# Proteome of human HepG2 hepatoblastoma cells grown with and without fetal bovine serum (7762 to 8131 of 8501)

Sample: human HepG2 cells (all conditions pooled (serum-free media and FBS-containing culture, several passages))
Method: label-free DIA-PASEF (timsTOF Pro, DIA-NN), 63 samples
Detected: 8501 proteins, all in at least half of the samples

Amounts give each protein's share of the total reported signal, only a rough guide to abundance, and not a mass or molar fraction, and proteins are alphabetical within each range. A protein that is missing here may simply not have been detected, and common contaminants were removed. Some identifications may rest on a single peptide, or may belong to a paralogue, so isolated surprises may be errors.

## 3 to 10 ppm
Bile salt export pump (ABCB11); Arf-GAP with coiled-coil, ANK repeat and PH domain-containing protein 3 (ACAP3); Adhesion G protein-coupled receptor L2 (ADGRL2); A-kinase anchor protein 11 (AKAP11); Protein amnionless (AMN); Mineralization regulator ANKH (ANKH); Adenine nucleotide translocase lysine N-methyltransferase (ANTKMT); Amyloid protein-binding protein 2 (APPBP2); Apoptosis-resistant E3 ubiquitin protein ligase 1 (AREL1); Rho GTPase-activating protein 11A (ARHGAP11A); Rho GTPase-activating protein 23 (ARHGAP23); Rho GTPase-activating protein 39 (ARHGAP39); ADP-ribosylation factor-like protein 4A (ARL4A); Sarcoplasmic/endoplasmic reticulum calcium ATPase regulator ARLN (ARLN); Arylsulfatase D (ARSD); Ankyrin repeat and SOCS box protein 7 (ASB7); Asparagine synthetase domain-containing protein 1 (ASNSD1); ATPase family AAA domain-containing protein 5 (ATAD5); Cyclic AMP-dependent transcription factor ATF-6 beta (ATF6B); Activating transcription factor 7-interacting protein 1 (ATF7IP); Autophagy-related protein 2 homolog A (ATG2A); Autophagy-related protein 2 homolog B (ATG2B); Phospholipid-transporting ATPase IF (ATP11B).
Mitochondrial inner membrane protease ATP23 homolog (ATP23); Ataxin-7-like protein 3 (ATXN7L3); BAR/IMD domain-containing adapter protein 2-like 2 (BAIAP2L2); BBSome complex member BBS2 (BBS2); BBSome complex member BBS7 (BBS7); B-cell lymphoma 6 protein (BCL6); B-cell CLL/lymphoma 7 protein family member C (BCL7C); BCLAF1 and THRAP3 family member 3 (BCLAF3); Transcription factor TFIIIB component B'' homolog (BDP1); Bifunctional apoptosis regulator (BFAR); Class A basic helix-loop-helix protein 15 (BHLHA15); Biogenesis of lysosome-related organelles complex 1 subunit 6 (BLOC1S6); Breast cancer type 2 susceptibility protein (BRCA2); Transcription factor IIIB 90 kDa subunit (BRF1); Fanconi anemia group J protein (BRIP1); Breast cancer metastasis-suppressor 1 (BRMS1); Mitotic checkpoint serine/threonine-protein kinase BUB1 beta (BUB1B); Uncharacterized protein C14orf93 (C14orf93); Uncharacterized protein C20orf204 (C20orf204); Phospholipid transfer protein C2CD2L (C2CD2L); UPF0538 protein C2orf76 (C2orf76); Carbonic anhydrase 4 (CA4); Caspase recruitment domain-containing protein 10 (CARD10).
Protein CBFA2T2 (CBFA2T2); Coiled-coil domain-containing protein 73 (CCDC73); Coiled-coil domain-containing protein 82 (CCDC82); Cyclin-A2 (CCNA2); Monocyte differentiation antigen CD14 (CD14); CD9 antigen (CD9); Cell division cycle protein 20 homolog (CDC20); Cell division cycle-associated protein 2 (CDCA2); Cadherin-16 (CDH16); Cyclin-dependent kinase-like 5 (CDKL5); CCAAT/enhancer-binding protein delta (CEBPD); Cadherin EGF LAG seven-pass G-type receptor 2 (CELSR2); Centromere-associated protein E (CENPE); Centromere protein H (CENPH); Centromere protein K (CENPK); Centromere protein S (CENPS); Centrosomal protein of 55 kDa (CEP55); Centrosomal protein of 68 kDa (CEP68); Centrosomal protein of 83 kDa (CEP83); Cilia- and flagella-associated protein 410 (CFAP410); Mitochondrial intermembrane space import and assembly protein 40 (CHCHD4); Chromodomain-helicase-DNA-binding protein 9 (CHD9); Serine/threonine-protein kinase ICK (CILK1).
Cytoskeleton-associated protein 2-like (CKAP2L); Dual specificity protein kinase CLK4 (CLK4); CKLF-like MARVEL transmembrane domain-containing protein 8 (CMTM8); Calponin-1 (CNN1); Centrobin (CNTROB); Cytochrome c oxidase subunit 6A1, mitochondrial (COX6A1); Protein cramped-like (CRAMP1); CXXC-type zinc finger protein 5 (CXXC5); Transmembrane ascorbate-dependent reductase CYB561 (CYB561); Cytochrome P450 2A6 (CYP2A6/CYP2A7/CYP2A13); Cytochrome P450 2J2 (CYP2J2); Cytochrome P450 2S1 (CYP2S1); DALR anticodon-binding domain-containing protein 3 (DALRD3); DDB1- and CUL4-associated factor 15 (DCAF15); DNA damage-inducible transcript 3 protein (DDIT3); DEP domain-containing protein 7 (DEPDC7); Diacylglycerol kinase theta (DGKQ); Diacylglycerol kinase zeta (DGKZ); Dixin (DIXDC1); Dickkopf-related protein 1 (DKK1); DnaJ homolog subfamily C member 21 (DNAJC21); Protein downstream neighbor of Son (DONSON); Dipeptidyl peptidase 8 (DPP8).
Denticleless protein homolog (DTL); Transcription factor E2F6 (E2F6); Transcription factor E4F1 (E4F1); ER degradation-enhancing alpha-mannosidase-like protein 1 (EDEM1); EEF1A lysine methyltransferase 4 (EEF1AKMT4); EF-hand calcium-binding domain-containing protein 14 (EFCAB14); ETS-related transcription factor Elf-2 (ELF2); Protein EOLA1 (EOLA1/EOLA2); Ectopic P granules protein 5 homolog (EPG5); N-acetyltransferase ESCO1 (ESCO1); Separin (ESPL1); ETS translocation variant 3 (ETV3); Fatty-acid amide hydrolase 1 (FAAH); Serine protease FAM111B (FAM111B); Protein FAM117A (FAM117A); Protein FAM135A (FAM135A); Protein FAM193A (FAM193A); Pseudokinase FAM20A (FAM20A); Protein FAM219A (FAM219A); Protein FAM234B (FAM234B); Probable fibrosin-1 (FBRS); F-box/LRR-repeat protein 19 (FBXL19); Fibroblast growth factor receptor-like 1 (FGFRL1).
Fibroblast growth factor receptor substrate 2 (FRS2); Gamma-aminobutyric acid receptor-associated protein (GABARAP); Transcription factor GATA-6 (GATA6); Beta-1,3-galactosyl-O-glycosyl-glycoprotein beta-1,6-N-acetylglucosaminyltransferase 3 (GCNT3); Glycoprotein integral membrane protein 1 (GINM1); Gap junction gamma-2 protein (GJC2); G kinase-anchoring protein 1 (GKAP1); Glioma pathogenesis-related protein 1 (GLIPR1); GMP reductase 1 (GMPR); Pancreatic secretory granule membrane major glycoprotein GP2 (GP2); G patch domain-containing protein 2-like (GPATCH2L); Protein GPR108 (GPR108); Alanine aminotransferase 1 (GPT); Very-long-chain (3R)-3-hydroxyacyl-CoA dehydratase 1 (HACD1); E3 ubiquitin-protein ligase HACE1 (HACE1); Serine/threonine-protein kinase haspin (HASPIN); HAUS augmin-like complex subunit 7 (HAUS7); Histone deacetylase 11 (HDAC11); Histone deacetylase 5 (HDAC5); Protein HEG homolog 1 (HEG1); DNA helicase B (HELB); Hepatic leukemia factor (HLF); SWI/SNF-related matrix-associated actin-dependent regulator of chromatin subfamily E member 1-related (HMG20B).
BLOC-3 complex member HPS1 (HPS1); Hyccin 2 (HYCC2); Intraflagellar transport protein 20 homolog (IFT20); Protein IMPACT (IMPACT); Insulin-induced gene 2 protein (INSIG2); Interferon regulatory factor 9 (IRF9); Influenza virus NS1A-binding protein (IVNS1ABP); E3 ubiquitin-protein ligase Jade-2 (JADE2); Voltage-gated potassium channel subunit beta-2 (KCNAB2); BTB/POZ domain-containing protein KCTD2 (KCTD2); BTB/POZ domain-containing protein KCTD20 (KCTD20); Kinesin-like protein KIF18B (KIF18B); Krueppel-like factor 13 (KLF13); Kelch-like protein 12 (KLHL12); Kelch-like protein 18 (KLHL18); Kelch-like protein 5 (KLHL5); Histone-lysine N-methyltransferase KMT5C (KMT5C); KICSTOR complex protein kaptin (KPTN); Galectin-7 (LGALS7); Endothelial lipase (LIPG); G-protein coupled receptor-associated protein LMBRD2 (LMBRD2); LIM domain transcription factor LMO4 (LMO4); Ligand of Numb protein X 2 (LNX2).
Low-density lipoprotein receptor-related protein 4 (LRP4); U7 snRNA-associated Sm-like protein LSm11 (LSM11); Glycoprotein endo-alpha-1,2-mannosidase-like protein (MANEAL); Mitogen-activated protein kinase kinase kinase kinase 2 (MAP4K2); Microtubule-associated serine/threonine-protein kinase 4 (MAST4); Serine/threonine-protein kinase greatwall (MASTL); Protein MCM10 homolog (MCM10); DNA helicase MCM9 (MCM9); Mediator of RNA polymerase II transcription subunit 11 (MED11); Methyltransferase-like protein 22 (METTL22); RNA-binding E3 ubiquitin-protein ligase MEX3C (MEX3C); Sodium-dependent glucose transporter 1 (MFSD4B); MICAL-like protein 2 (MICALL2); Ubiquitin carboxyl-terminal hydrolase MINDY-1 (MINDY1); Cobalamin trafficking protein CblD (MMADHC); Vacuolar fusion protein MON1 homolog A (MON1A); Myb/SANT-like DNA-binding domain-containing protein 4 (MSANTD4); RNA-binding protein Musashi homolog 1 (MSI1); Cytochrome c oxidase subunit 3 (MT-CO3); Phosphatidylinositol-3,5-bisphosphate 3-phosphatase MTMR4 (MTMR4); Myc proto-oncogene protein (MYC); Myosin-7 (MYH7); Myelin regulatory factor (MYRF).
NGFI-A-binding protein 1 (NAB1); Beta-soluble NSF attachment protein (NAPB); N-acetylaspartate synthetase (NAT8L); NEDD4 family-interacting protein 1 (NDFIP1); NEDD4 family-interacting protein 2 (NDFIP2); Serine/threonine-protein kinase Nek4 (NEK4); NPC1-like intracellular cholesterol transporter 1 (NPC1L1); Nephronectin (NPNT); GATOR1 complex protein NPRL2 (NPRL2); Oxysterols receptor LXR-beta (NR1H2); Nuclear receptor-interacting protein 1 (NRIP1); NAD-capped RNA hydrolase NUDT12 (NUDT12); Out at first protein homolog (OAF); ORM1-like protein 2 (ORMDL2); Protocadherin beta-2 (PCDHB2); Procollagen C-endopeptidase enhancer 1 (PCOLCE); Protein disulfide-isomerase A2 (PDIA2); Peroxisome assembly protein 26 (PEX26); GPI inositol-deacylase (PGAP1); Sesquipedalian-1 (PHETA1); Phosphoinositide-3-kinase-interacting protein 1 (PIK3IP1); Homeobox protein PKNOX1 (PKNOX1); Zinc finger protein PLAGL2 (PLAGL2).
1-phosphatidylinositol 4,5-bisphosphate phosphodiesterase eta-2 (PLCH2); Pleckstrin homology domain-containing family A member 8 (PLEKHA8); Pleckstrin homology domain-containing family M member 2 (PLEKHM2); Podocan (PODN); Protein O-mannosyl-transferase 1 (POMT1); Putative beta-actin-like protein 3 (POTEKP); Protein phosphatase Mn(2+)-dependent 1K (PPM1K); Protein phosphatase 1 regulatory subunit 15B (PPP1R15B); Protein phosphatase 1 regulatory subunit 3D (PPP1R3D); Pre-mRNA-splicing factor 18 (PRPF18); Prostasin (PRSS8); Prostaglandin F2 receptor negative regulator (PTGFRN); 6-pyruvoyl tetrahydrobiopterin synthase (PTS); Ras-related protein Rab-6D (RAB6D/RAB6C); DNA repair protein RAD52 homolog (RAD52); Ran guanine nucleotide release factor (RANGRF); Rap1 GTPase-activating protein 2 (RAP1GAP2); Ras-specific guanine nucleotide-releasing factor 2 (RASGRF2); RCC1 and BTB domain-containing protein 1 (RCBTB1); RING finger and CHY zinc finger domain-containing protein 1 (RCHY1); ATP-dependent DNA helicase Q4 (RECQL4); RE1-silencing transcription factor (REST); Transcription factor RFX3 (RFX3).
Regulatory factor X-associated protein (RFXAP); Rab-interacting lysosomal protein (RILP); Ras and Rab interactor 3 (RIN3); GTP-binding protein Rit1 (RIT1); E3 ubiquitin-protein ligase RNF130 (RNF130); E3 ubiquitin-protein ligase RNF216 (RNF216); Aminopeptidase RNPEPL1 (RNPEPL1); X-linked retinitis pigmentosa GTPase regulator (RPGR); Rotatin (RTTN); RWD domain-containing protein 2A (RWDD2A); RWD domain-containing protein 2B (RWDD2B); Sacsin (SACS); Suppressor APC domain-containing protein 2 (SAPCD2); SAYSvFN domain-containing protein 1 (SAYSD1); S phase cyclin A-associated protein in the endoplasmic reticulum (SCAPER); Sentrin-specific protease 5 (SENP5); Sentrin-specific protease 6 (SENP6); Serpin B5 (SERPINB5); Vesicle transport protein SFT2B (SFT2D2); Shugoshin 1 (SGO1); SH2 domain-containing protein 5 (SH2D5); Spindle and kinetochore-associated protein 3 (SKA3); Ski-like protein (SKIL).
Na(+)/dicarboxylate cotransporter 3 (SLC13A3); Voltage-gated purine nucleotide uniporter SLC17A9 (SLC17A9); MFS-type transporter SLC18B1 (SLC18B1); Organic cation/carnitine transporter 2 (SLC22A5); Organic anion transporter 7 (SLC22A9); Mitochondrial adenyl nucleotide antiporter SLC25A23 (SLC25A23); Solute carrier family 25 member 35 (SLC25A35); Mitochondrial glycine transporter (SLC25A38); Solute carrier family 35 member E2B (SLC35E2B); Zinc transporter ZIP1 (SLC39A1); Multidrug and toxin extrusion protein 1 (SLC47A1); Lysosomal amino acid transporter 1 homolog (SLC66A1); SMC5-SMC6 complex localization factor protein 2 (SLF2); Guanine nucleotide exchange protein SMCR8 (SMCR8); Essential MCU regulator, mitochondrial (SMDT1); Small integral membrane protein 26 (SMIM26); snRNA-activating protein complex subunit 2 (SNAPC2); Sorting nexin-10 (SNX10); Sorting nexin-13 (SNX13); Transcription factor Sp4 (SP4); Mitochondria-eating protein (SPATA18); Protein sprouty homolog 2 (SPRY2); SPRY domain-containing protein 3 (SPRYD3).
SRC kinase signaling inhibitor 1 (SRCIN1); Serum response factor (SRF); Microtubule nucleation factor SSNA1 (SSNA1); Alpha-N-acetyl-neuraminyl-2,3-beta-galactosyl-1,3-N-acetyl-galactosaminide alpha-2,6-sialyltransferase (ST6GALNAC4); Alpha-N-acetylgalactosaminide alpha-2,6-sialyltransferase 6 (ST6GALNAC6); StAR-related lipid transfer protein 4 (STARD4); Serine/threonine-protein kinase 32C (STK32C); Receptor for retinol uptake STRA6 (STRA6); Striatin-interacting protein 2 (STRIP2); Syntaxin-2 (STX2); Serine/threonine/tyrosine-interacting protein (STYX); SUN domain-containing ossification factor (SUCO); Suppressor of fused homolog (SUFU); Sulfotransferase 1C4 (SULT1C4); Synaptotagmin-7 (SYT7); Tafazzin (TAFAZZIN); Transport and Golgi organization protein 2 homolog (TANGO2); TBC1 domain family member 25 (TBC1D25); T-complex protein 11-like protein 2 (TCP11L2); Tectonic-3 (TCTN3); Terminal nucleotidyltransferase 5A (TENT5A); Peroxynitrite isomerase THAP4 (THAP4); TIMELESS-interacting protein (TIPIN).
Transmembrane 7 superfamily member 3 (TM7SF3); Transmembrane protein 131-like (TMEM131L); Transmembrane protein 132A (TMEM132A); Transmembrane protein 198 (TMEM198); Transmembrane protein 267 (TMEM267); Tumor necrosis factor receptor superfamily member 10A (TNFRSF10A); Tumor necrosis factor receptor superfamily member 1A (TNFRSF1A); TNFAIP3-interacting protein 2 (TNIP2); TOX high mobility group box family member 3 (TOX3); Two pore channel protein 1 (TPCN1); E3 ubiquitin-protein ligase TRAF7 (TRAF7); Tripartite motif-containing protein 5 (TRIM5); E3 ubiquitin-protein ligase TTC3 (TTC3); Tetratricopeptide repeat protein 8 (TTC8); Tubulin monoglutamylase TTLL4 (TTLL4); Protein tweety homolog 1 (TTYH1); Tubulin epsilon chain (TUBE1); Gamma-tubulin complex component 6 (TUBGCP6); Tuftelin (TUFT1); Ubiquitin D (UBD); Ubiquitin-like protein 3 (UBL3); Protein unc-93 homolog B1 (UNC93B1); Ubiquitin carboxyl-terminal hydrolase 38 (USP38).
Vesicle-associated membrane protein 4 (VAMP4); Vacuolar protein sorting-associated protein 26C (VPS26C); VPS9 domain-containing protein 1 (VPS9D1); von Willebrand factor C and EGF domain-containing protein (VWCE); WD repeat-containing protein 19 (WDR19); WD repeat-containing protein 25 (WDR25); WD repeat-containing protein 62 (WDR62); WD repeat-containing protein WRAP73 (WRAP73); Zinc finger and BTB domain-containing protein 1 (ZBTB1); Zinc finger and BTB domain-containing protein 12 (ZBTB12); Zinc finger and BTB domain-containing protein 14 (ZBTB14); Zinc finger and BTB domain-containing protein 21 (ZBTB21); Zinc finger and BTB domain-containing protein 39 (ZBTB39); Zinc finger and BTB domain-containing protein 48 (ZBTB48); Zinc finger and BTB domain-containing protein 5 (ZBTB5); Zinc finger and BTB domain-containing protein 7B (ZBTB7B); Palmitoyltransferase ZDHHC12 (ZDHHC12); Zinc finger protein 62 homolog (ZFP62); Zinc finger matrin-type protein 5 (ZMAT5); Zinc finger MIZ domain-containing protein 2 (ZMIZ2); Zinc finger protein 131 (ZNF131); Zinc finger protein 264 (ZNF264); Zinc finger protein 277 (ZNF277).
Zinc finger protein 3 (ZNF3); Zinc finger protein 444 (ZNF444); Zinc finger protein 460 (ZNF460); Zinc finger protein 507 (ZNF507); Zinc finger protein 511 (ZNF511); Zinc finger protein 587 (ZNF587); Zinc finger protein 627 (ZNF627); Zinc finger protein 655 (ZNF655); Zinc finger protein 703 (ZNF703); Zinc finger protein 747 (ZNF747); Zinc-regulated GTPase metalloprotein activator 1F (ZNG1F/ZNG1C/ZNG1E); E3 ubiquitin-protein ligase ZNRF1 (ZNRF1); E3 ubiquitin-protein ligase ZNRF3 (ZNRF3); U2 small nuclear ribonucleoprotein auxiliary factor 35 kDa subunit-related protein 1 (ZRSR2P1/ZRSR2); Zinc finger and SCAN domain-containing protein 2 (ZSCAN2); ZZ-type zinc finger-containing protein 3 (ZZZ3).

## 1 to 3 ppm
Adhesion G protein-coupled receptor E5 (ADGRE5); Vasculin (GPBP1); LIX1-like protein (LIX1L); Mitochondrial dynamics protein MID49 (MIEF2); Nuclear receptor subfamily 2 group C member 1 (NR2C1); Outer dense fiber protein 2 (ODF2); Ubiquitin-conjugating enzyme E2 S (UBE2S); Zinc finger protein 14 (ZNF14); Zinc finger protein 414 (ZNF414).